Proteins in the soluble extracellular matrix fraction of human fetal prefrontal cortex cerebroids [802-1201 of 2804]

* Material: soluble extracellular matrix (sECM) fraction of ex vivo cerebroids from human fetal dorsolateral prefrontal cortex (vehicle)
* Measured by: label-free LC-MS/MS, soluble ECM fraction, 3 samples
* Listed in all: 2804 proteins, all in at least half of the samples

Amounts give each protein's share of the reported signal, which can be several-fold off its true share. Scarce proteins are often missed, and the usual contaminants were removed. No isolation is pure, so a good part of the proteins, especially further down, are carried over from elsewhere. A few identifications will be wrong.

GSPT1: 95 ppm; ARCN1: 94 ppm; PAFAH1B2: 94 ppm, annotated in: cytoplasm; UPF1: 94 ppm, annotated in: cytoplasm and p-body; FABP5: 94 ppm, annotated in: cytoplasm and nucleus; FDFT1: 94 ppm, annotated in: endoplasmic reticulum; RBFOX1: 93 ppm; SDHB: 93 ppm, annotated in: mitochondrion; STX1B: 93 ppm, annotated in: membrane and nucleus; FAM98A: 93 ppm; CMPK1: 93 ppm, annotated in: nucleus and cytoplasm; ITSN1: 93 ppm, annotated in: endomembrane system and synapse; PRPF40A: 93 ppm, annotated in: nucleus; PTPRZ1: 93 ppm, annotated in: cell membrane and secreted; IPO9: 92 ppm, annotated in: cytoplasm and nucleus; UBR4: 92 ppm, annotated in: cytoplasm and cytoskeleton; CDC5L: 92 ppm, annotated in: nucleus and cytoplasm; FARSB: 92 ppm, annotated in: cytoplasm; AMPD2: 92 ppm; GOLGA2: 92 ppm, annotated in: Golgi and endoplasmic reticulum; EIF3F: 92 ppm, annotated in: cytoplasm; MCM6: 91 ppm, annotated in: nucleus and chromosome; CCAR1: 91 ppm, annotated in: cytoplasm and perinuclear region; MT-CO2: 91 ppm, annotated in: mitochondrion; PPP1R7: 91 ppm, annotated in: nucleus; SRRT: 91 ppm, annotated in: nucleus and nucleoplasm; PSAT1: 91 ppm; SMARCE1: 90 ppm, annotated in: nucleus.
IGFBPL1: 90 ppm, annotated in: secreted; NDUFV2: 90 ppm; STAU1: 90 ppm, annotated in: cytoplasm and rough endoplasmic reticulum; AP1G1: 90 ppm, annotated in: Golgi and cytoplasmic vesicle; HSDL1: 89 ppm, annotated in: mitochondrion; SH3GLB1: 89 ppm; NDUFA8: 89 ppm, annotated in: mitochondrion; PEBP1: 89 ppm, annotated in: cytoplasm; ELOC: 88 ppm, annotated in: nucleus; HINT1: 88 ppm, annotated in: cytoplasm and nucleus; YKT6: 88 ppm, annotated in: cytoplasm and cytosol; HECTD4: 88 ppm; LMAN2: 87 ppm, annotated in: endoplasmic reticulum and Golgi; SNRPGP15: 87 ppm, annotated in: nucleus; PTPN23: 87 ppm, annotated in: nucleus and cytoplasm; SRI: 87 ppm, annotated in: cytoplasm and sarcoplasmic reticulum membrane; CACYBP: 87 ppm, annotated in: nucleus and cytoplasm; PRKRA: 87 ppm, annotated in: cytoplasm and perinuclear region; RPS15: 87 ppm; MAPT: 87 ppm; ECHS1: 87 ppm, annotated in: mitochondrion; U2AF1L5: 86 ppm; RPA1: 86 ppm, annotated in: nucleus and pml body; PRKACB: 86 ppm; SUB1: 86 ppm, annotated in: nucleus; CNOT1: 86 ppm, annotated in: cytoplasm and p-body; ROBO2: 86 ppm; CNP: 86 ppm, annotated in: membrane and melanosome.
H1-0: 86 ppm, annotated in: nucleus and chromosome; SEC31A: 85 ppm; CSTF2: 85 ppm; VARS1: 85 ppm; ADH5: 85 ppm, annotated in: cytoplasm; HADH: 85 ppm; UBA6: 85 ppm; AP2S1: 84 ppm; VPS4A: 84 ppm, annotated in: late endosome membrane and midbody; CRIP2: 84 ppm; TOMM40: 83 ppm, annotated in: mitochondrion; HGS: 83 ppm, annotated in: cytoplasm and early endosome membrane; WASF1: 83 ppm, annotated in: cytoplasm and cytoskeleton; SDCBP: 83 ppm; MCM4: 83 ppm, annotated in: nucleus and chromosome; CORO7: 83 ppm, annotated in: Golgi and cytoplasmic vesicle; NUP93: 83 ppm, annotated in: nucleus and nuclear pore complex; MAP1S: 83 ppm, annotated in: nucleus and cytoplasm; CSNK2A1: 83 ppm, annotated in: nucleus; ETF1: 83 ppm, annotated in: cytoplasm; SND1: 82 ppm, annotated in: cytoplasm and nucleus; CALU: 82 ppm, annotated in: endoplasmic reticulum and Golgi; PAICS: 82 ppm; MEX3A: 82 ppm, annotated in: cytoplasm and nucleus; SON: 82 ppm, annotated in: nucleus; HSD17B4: 81 ppm, annotated in: peroxisome; CORO1A: 81 ppm, annotated in: cytoplasm and cytoskeleton; NACA: 81 ppm, annotated in: cytoplasm and nucleus.
COX7A2: 81 ppm; RPS12: 81 ppm, annotated in: cytoplasm and nucleus; SRSF2: 81 ppm, annotated in: nucleus and nucleoplasm; MAP4: 81 ppm; SF3A3: 80 ppm, annotated in: nucleus; AGK: 80 ppm, annotated in: mitochondrion; GDAP1: 80 ppm, annotated in: mitochondrion and cytoplasm; APRT: 80 ppm, annotated in: cytoplasm; RPS27L: 80 ppm; LMNA: 80 ppm, annotated in: nucleus and nucleoplasm; KDM1A: 80 ppm, annotated in: nucleus and chromosome; PRPS1: 80 ppm; NUP62: 80 ppm, annotated in: nucleus and nuclear pore complex; ETFA: 80 ppm, annotated in: mitochondrion; WBP11: 80 ppm, annotated in: nucleus and cytoplasm; HNRNPAB: 79 ppm; LIN7C: 79 ppm, annotated in: cell membrane and basolateral cell membrane; GLRX3: 79 ppm, annotated in: cytoplasm and cytosol; BAG6: 79 ppm; QKI: 79 ppm, annotated in: nucleus and cytoplasm; COPS6: 78 ppm, annotated in: nucleus and cytoplasm; PARK7: 78 ppm, annotated in: cell membrane and cytoplasm; GNA11: 78 ppm, annotated in: cell membrane and cytoplasm; CHCHD3: 78 ppm; RPL11: 78 ppm, annotated in: nucleus and nucleolus; EPB41L1: 78 ppm, annotated in: cytoplasm and cytoskeleton; PDHA1: 78 ppm, annotated in: mitochondrion; OSBPL8: 78 ppm, annotated in: endoplasmic reticulum and nucleus.
UBE2K: 77 ppm, annotated in: cytoplasm; MSI2: 77 ppm, annotated in: cytoplasm; DLD: 76 ppm, annotated in: mitochondrion and nucleus; NUP155: 76 ppm, annotated in: nucleus and nuclear pore complex; BRD4: 76 ppm, annotated in: nucleus and chromosome; CNTN1: 76 ppm, annotated in: cell membrane; PFDN2: 76 ppm, annotated in: nucleus and cytoplasm; NUP98: 75 ppm, annotated in: nucleus and nuclear pore complex; RANBP2: 75 ppm, annotated in: nucleus and nuclear pore complex; AP3D1: 75 ppm, annotated in: cytoplasm and Golgi; SNU13: 75 ppm; FHL1: 75 ppm; FGFBP3: 75 ppm, annotated in: secreted; NDUFS7: 75 ppm; WDR37: 74 ppm, annotated in: cytoplasm and nucleus; PPP2R5D: 74 ppm, annotated in: cytoplasm and nucleus; GOT2: 74 ppm, annotated in: mitochondrion and cell membrane; ARHGAP21: 74 ppm, annotated in: Golgi and cell junction; STAU2: 74 ppm, annotated in: cytoplasm and nucleus; RAP2A: 74 ppm, annotated in: midbody and cell projection; DNAJB11: 74 ppm, annotated in: endoplasmic reticulum; SH3GL2: 74 ppm, annotated in: cytoplasm and membrane; NUP214: 74 ppm, annotated in: nucleus and nuclear pore complex; GIT1: 74 ppm, annotated in: cytoplasm and synapse; CYRIB: 74 ppm, annotated in: membrane and mitochondrion; KCTD12: 73 ppm, annotated in: presynaptic cell membrane and postsynaptic cell membrane; PIN1: 73 ppm, annotated in: nucleus and cytoplasm; API5: 73 ppm, annotated in: nucleus and cytoplasm.
HDGF: 73 ppm, annotated in: nucleus and cytoplasm; KLC4: 73 ppm, annotated in: cytoplasm and cytoskeleton; TNKS1BP1: 73 ppm, annotated in: nucleus and cytoplasm; FSD1: 73 ppm, annotated in: cytoplasm and cytoskeleton; EIF5: 72 ppm, annotated in: cytoplasm; FAM98B: 72 ppm, annotated in: nucleus and cytoplasm; AFG3L2: 71 ppm, annotated in: mitochondrion; CAD: 71 ppm, annotated in: cytoplasm and nucleus; SLC25A22: 71 ppm, annotated in: mitochondrion; ABHD6: 71 ppm, annotated in: late endosome membrane and lysosome; CPNE3: 71 ppm, annotated in: nucleus and cytoplasm; POR: 70 ppm, annotated in: endoplasmic reticulum; TOMM22: 70 ppm, annotated in: mitochondrion; PPP1R9B: 70 ppm, annotated in: cytoplasm and cytoskeleton; BLVRA: 70 ppm, annotated in: cytoplasm and cytosol; DYNLRB1: 70 ppm; NDUFB9: 70 ppm, annotated in: mitochondrion; OCIAD1: 70 ppm, annotated in: endosome; FXR2: 70 ppm, annotated in: cytoplasm and cytoplasmic ribonucleoprotein granule; NDUFB4: 69 ppm, annotated in: mitochondrion; EXOC2: 69 ppm, annotated in: midbody and midbody ring; CHERP: 69 ppm; NDRG1: 69 ppm, annotated in: cytoplasm and cytosol; IGF2BP3: 69 ppm, annotated in: nucleus and cytoplasm; CYRIA: 69 ppm, annotated in: membrane; EPN1: 69 ppm, annotated in: cytoplasm and cell membrane; UGGT1: 69 ppm, annotated in: endoplasmic reticulum; UBQLN1: 68 ppm, annotated in: cytoplasm and nucleus.
ARF5: 68 ppm, annotated in: Golgi and cytoplasm; USP7: 68 ppm, annotated in: nucleus and cytoplasm; SSBP3: 68 ppm, annotated in: nucleus; TMED2: 68 ppm, annotated in: cytoplasmic vesicle membrane and cytoplasmic vesicle; PRRC1: 68 ppm, annotated in: Golgi and cytoplasm; ULK3: 67 ppm, annotated in: cytoplasm; ME2: 67 ppm, annotated in: mitochondrion; PLPPR3: 67 ppm, annotated in: membrane; DEK: 67 ppm, annotated in: nucleus; MSN: 67 ppm, annotated in: cell membrane and cytoplasm; ELOB: 67 ppm, annotated in: nucleus; SKP1: 66 ppm; PPID: 66 ppm, annotated in: cytoplasm and nucleus; CAMK2G: 66 ppm, annotated in: sarcoplasmic reticulum membrane; PSME1: 66 ppm; STT3B: 65 ppm, annotated in: endoplasmic reticulum; ASNS: 65 ppm; RAP1GDS1: 65 ppm, annotated in: cytoplasm and cytosol; LSS: 65 ppm, annotated in: endoplasmic reticulum; IK: 65 ppm, annotated in: nucleus and nucleoplasm; TPT1: 65 ppm; NDUFA12: 65 ppm, annotated in: mitochondrion; PLXNB2: 65 ppm, annotated in: cell membrane; RAI14: 65 ppm, annotated in: cytoplasm and cytoskeleton; PTGES3: 65 ppm; NDUFS4: 64 ppm, annotated in: mitochondrion; ALDH3A2: 64 ppm, annotated in: microsome membrane and endoplasmic reticulum; SUGT1: 64 ppm, annotated in: cytoplasm and nucleus.
SRRM2: 64 ppm, annotated in: nucleus; SSR1: 64 ppm; POGZ: 64 ppm, annotated in: nucleus and chromosome; ACP1: 64 ppm, annotated in: cytoplasm; FYTTD1: 64 ppm, annotated in: nucleus and nucleoplasm; VPS35: 63 ppm, annotated in: cytoplasm and membrane; EIF3B: 63 ppm, annotated in: cytoplasm and stress granule; RNH1: 63 ppm, annotated in: cytoplasm and nucleus; AKAP8L: 63 ppm, annotated in: nucleus and pml body; RPS5: 63 ppm, annotated in: cytoplasm and nucleus; SRM: 63 ppm; SNAP91: 63 ppm, annotated in: cell membrane and membrane; CHRDL1: 62 ppm, annotated in: secreted; PFDN5: 62 ppm, annotated in: nucleus and cytoplasm; GPX1: 62 ppm, annotated in: cytoplasm and mitochondrion; STAM: 62 ppm, annotated in: cytoplasm and early endosome membrane; CAMK2B: 62 ppm, annotated in: cytoplasm and cytoskeleton; HDLBP: 62 ppm; RAB3GAP2: 62 ppm, annotated in: cytoplasm and endoplasmic reticulum; MAGOHB: 62 ppm, annotated in: nucleus; LRP1: 62 ppm, annotated in: cell membrane and membrane; PRDX4: 62 ppm, annotated in: cytoplasm and endoplasmic reticulum; OXCT1: 62 ppm, annotated in: mitochondrion; PLXNA2: 61 ppm, annotated in: cell membrane; CAPN1: 61 ppm, annotated in: cytoplasm and cell membrane; DIABLO: 61 ppm, annotated in: mitochondrion and cytoplasm; TSN: 61 ppm, annotated in: cytoplasm and nucleus; AMPH: 61 ppm, annotated in: cytoplasmic vesicle and secretory vesicle.
MYO6: 60 ppm; SNAP25: 60 ppm, annotated in: cytoplasm and perinuclear region; NEUROD2: 60 ppm, annotated in: nucleus; TOP1: 60 ppm, annotated in: nucleus and nucleolus; TTLL12: 60 ppm, annotated in: cytoplasm and midbody; AFDN: 60 ppm; TXN: 60 ppm, annotated in: nucleus and cytoplasm; RBM12B: 60 ppm; CRKL: 60 ppm; LUC7L3: 59 ppm; PIP4K2B: 59 ppm, annotated in: endoplasmic reticulum and cell membrane; ATP6V0A1: 59 ppm, annotated in: cytoplasmic vesicle and clathrin-coated vesicle membrane; EIF3H: 59 ppm; CAPZA2: 59 ppm; SEC22B: 59 ppm, annotated in: endoplasmic reticulum and Golgi; COPS5: 59 ppm, annotated in: cytoplasm and cytosol; COPS4: 59 ppm; PDE1A: 59 ppm; NXF1: 59 ppm, annotated in: nucleus and nucleoplasm; STMN2: 59 ppm, annotated in: cytoplasm and perinuclear region; RNPS1: 59 ppm, annotated in: nucleus and cytoplasm; EXOC7: 59 ppm, annotated in: cytoplasm and cytosol; FEN1: 59 ppm, annotated in: nucleus and nucleolus; ARHGEF7: 59 ppm, annotated in: cell junction and focal adhesion; SEC13: 58 ppm, annotated in: cytoplasmic vesicle and copii-coated vesicle membrane; SSBP1: 58 ppm, annotated in: mitochondrion; UQCR10: 58 ppm, annotated in: mitochondrion; CIRBP: 58 ppm, annotated in: nucleus and nucleoplasm.
KARS1: 58 ppm, annotated in: cytoplasm and cytosol; SARM1: 58 ppm, annotated in: cytoplasm and cell projection; MYH9: 58 ppm, annotated in: cytoplasm and cytoskeleton; FAM162A: 58 ppm, annotated in: mitochondrion; AP3M1: 58 ppm, annotated in: Golgi and cytoplasmic vesicle membrane; TMEM43: 57 ppm, annotated in: endoplasmic reticulum and nucleus; ABCF1: 57 ppm, annotated in: cytoplasm and nucleus; RPL37A: 57 ppm, annotated in: cytoplasm; SPCS3: 57 ppm, annotated in: endoplasmic reticulum; PTPN11: 57 ppm, annotated in: cytoplasm and nucleus; RBM8A: 57 ppm, annotated in: nucleus and cytoplasm; OGDH: 57 ppm, annotated in: mitochondrion and nucleus; UBQLN4: 57 ppm, annotated in: nucleus and cytoplasm; NUDT11: 57 ppm, annotated in: cytoplasm; CHMP2A: 57 ppm; VBP1: 57 ppm, annotated in: cytoplasm and nucleus; FH: 56 ppm, annotated in: mitochondrion and cytoplasm; RAB21: 56 ppm, annotated in: endoplasmic reticulum and Golgi; ANXA5: 56 ppm; COTL1: 56 ppm, annotated in: cytoplasm and cytoskeleton; ZC2HC1A: 56 ppm; MYO18A: 56 ppm, annotated in: Golgi and cytoplasm; STRN3: 56 ppm, annotated in: cytoplasm and membrane; EIF4E: 56 ppm; STT3A: 55 ppm, annotated in: endoplasmic reticulum; SCARB2: 55 ppm, annotated in: lysosome; LLGL1: 55 ppm, annotated in: early endosome membrane and Golgi; HMGB2: 55 ppm, annotated in: nucleus and chromosome.
NFIX: 55 ppm, annotated in: nucleus; RARS1: 55 ppm, annotated in: cytoplasm and cytosol; CLIC1: 55 ppm, annotated in: nucleus and cytoplasm; RO60: 55 ppm, annotated in: cytoplasm; SNRPA: 55 ppm, annotated in: nucleus; USP10: 55 ppm, annotated in: cytoplasm and nucleus; MAP7D1: 55 ppm, annotated in: cytoplasm and cytoskeleton; ATXN2L: 55 ppm, annotated in: membrane and cytoplasm; UBTF: 54 ppm, annotated in: nucleus and nucleolus; ARL2: 54 ppm, annotated in: mitochondrion and cytoplasm; INTS7: 54 ppm, annotated in: nucleus and chromosome; MAPRE3: 54 ppm, annotated in: cytoplasm and cytoskeleton; GNA13: 54 ppm, annotated in: cell membrane and melanosome; DBNL: 54 ppm, annotated in: cytoplasm and cytoskeleton; BZW2: 54 ppm, annotated in: cytoplasm; PSMA7: 54 ppm, annotated in: cytoplasm and nucleus; CLIP2: 53 ppm, annotated in: cytoplasm and cytoskeleton; ITPA: 53 ppm, annotated in: cytoplasm; RHOT2: 53 ppm, annotated in: mitochondrion; ETFB: 53 ppm, annotated in: mitochondrion; KIF3A: 53 ppm; MAP1LC3A: 53 ppm, annotated in: cytoplasmic vesicle and autophagosome membrane; RANGAP1: 53 ppm, annotated in: cytoplasm and nucleus; CDK5: 52 ppm, annotated in: cytoplasm and nucleus; PRPF4: 52 ppm, annotated in: nucleus; STX7: 52 ppm, annotated in: early endosome membrane; ZEB2: 52 ppm; RHEB: 52 ppm, annotated in: endomembrane system and lysosome.
NAGK: 52 ppm; GGA1: 52 ppm, annotated in: Golgi and endosome membrane; MDH1: 52 ppm, annotated in: cytoplasm and cytosol; MAPK1: 52 ppm, annotated in: cytoplasm and cytoskeleton; RHOT1: 52 ppm, annotated in: mitochondrion; SART3: 52 ppm, annotated in: nucleus and nucleoplasm; CNTFR: 51 ppm, annotated in: cell membrane; FIP1L1: 51 ppm, annotated in: nucleus; BSG: 51 ppm, annotated in: melanosome and cell membrane; EIF3D: 51 ppm, annotated in: cytoplasm; MBD3: 51 ppm, annotated in: nucleus and chromosome; IPO7: 50 ppm, annotated in: cytoplasm and nucleus; TNPO3: 50 ppm, annotated in: nucleus and cytoplasm; SRGAP3: 50 ppm; NRBP1: 50 ppm; RPL29: 50 ppm, annotated in: cytoplasm; RPA3: 50 ppm, annotated in: nucleus; EIF6: 50 ppm, annotated in: cytoplasm and nucleus; CAPZA1: 50 ppm, annotated in: cytoplasm and cytoskeleton; LTF: 49 ppm, annotated in: secreted and cytoplasmic granule; NUP210: 49 ppm, annotated in: nucleus and nuclear pore complex; PBX1: 49 ppm, annotated in: nucleus; BRK1: 49 ppm, annotated in: cytoplasm and cytoskeleton; VANGL2: 49 ppm, annotated in: cell membrane; EIF2AK2: 49 ppm, annotated in: cytoplasm and nucleus; ACTL6A: 49 ppm, annotated in: nucleus; UBE2D3: 49 ppm, annotated in: cell membrane and endosome membrane; USP47: 49 ppm, annotated in: cytoplasm.
CLNS1A: 49 ppm, annotated in: cytoplasm and cytosol; MYG1: 49 ppm, annotated in: nucleus and nucleoplasm; CAPNS1: 49 ppm; ERC1: 49 ppm; EIF2S3: 49 ppm, annotated in: cytoplasm and cytosol; NDUFB3: 49 ppm, annotated in: mitochondrion; ARPC5: 49 ppm, annotated in: cytoplasm and cytoskeleton; MGST3: 48 ppm; TIMM50: 48 ppm, annotated in: mitochondrion and nucleus; GRHPR: 48 ppm; GPI: 48 ppm; FTH1: 48 ppm, annotated in: cytoplasm and lysosome; SEC23A: 48 ppm, annotated in: cytoplasmic vesicle and copii-coated vesicle membrane; ATL1: 48 ppm, annotated in: endoplasmic reticulum and Golgi; TRIM24: 48 ppm, annotated in: nucleus and cytoplasm; RAE1: 48 ppm, annotated in: cytoplasm and nucleus; CUL3: 48 ppm, annotated in: nucleus and Golgi; CRACD: 48 ppm, annotated in: cytoplasm and cytosol; AP1M1: 48 ppm, annotated in: Golgi and cytoplasmic vesicle; NDUFS6: 47 ppm, annotated in: mitochondrion; ARF6: 47 ppm, annotated in: cytoplasm and cytosol; GSK3B: 47 ppm, annotated in: cytoplasm and nucleus; APEX1: 47 ppm, annotated in: nucleus and nucleolus; PNN: 47 ppm, annotated in: nucleus and cell junction; SRCIN1: 47 ppm; NUDT3: 47 ppm, annotated in: cytoplasm and nucleus; NDUFA6: 47 ppm, annotated in: mitochondrion; NDUFB1: 47 ppm, annotated in: mitochondrion.
LPL: 47 ppm, annotated in: cell membrane and secreted; RPL36A: 47 ppm; WDR77: 47 ppm, annotated in: nucleus and cytoplasm; PIGR: 47 ppm, annotated in: cell membrane and secreted; TMEM35A: 47 ppm, annotated in: peroxisome and cytoplasmic vesicle; EXOC1: 46 ppm, annotated in: midbody and midbody ring; TBCB: 46 ppm, annotated in: cytoplasm and cytoskeleton; G6PD: 46 ppm, annotated in: cytoplasm and cytosol; EXOC4: 46 ppm, annotated in: midbody and midbody ring; SCRIB: 46 ppm; RTL8C: 46 ppm; PPP2R5E: 46 ppm, annotated in: cytoplasm; DYNLT1: 46 ppm, annotated in: Golgi and cytoplasm; ZC3H11A: 46 ppm, annotated in: nucleus; PSMD10: 46 ppm, annotated in: cytoplasm and nucleus; SUMO2: 46 ppm, annotated in: nucleus and pml body; HSP90AB4P: 46 ppm, annotated in: cytoplasm; NUP133: 45 ppm, annotated in: nucleus and nuclear pore complex; DNAJC11: 45 ppm, annotated in: mitochondrion; FKBP3: 45 ppm, annotated in: nucleus; RNF2: 45 ppm, annotated in: nucleus and cytoplasm; NFIA: 45 ppm; ADGRG1: 45 ppm, annotated in: cell membrane and secreted; NDUFA2: 45 ppm, annotated in: mitochondrion; PABPC4: 45 ppm, annotated in: cytoplasm; SEC24C: 45 ppm, annotated in: cytoplasmic vesicle and copii-coated vesicle membrane; LMAN1: 45 ppm, annotated in: endoplasmic reticulum and Golgi; GRB2: 45 ppm, annotated in: nucleus and cytoplasm.
PFDN6: 45 ppm; CSTF1: 45 ppm, annotated in: nucleus; G3BP2: 45 ppm, annotated in: cytoplasm and stress granule; PCYT1A: 44 ppm; KTN1: 44 ppm, annotated in: endoplasmic reticulum; ELAVL2: 44 ppm; GNAI1: 44 ppm, annotated in: nucleus and cytoplasm; TMED7: 44 ppm, annotated in: endoplasmic reticulum and Golgi.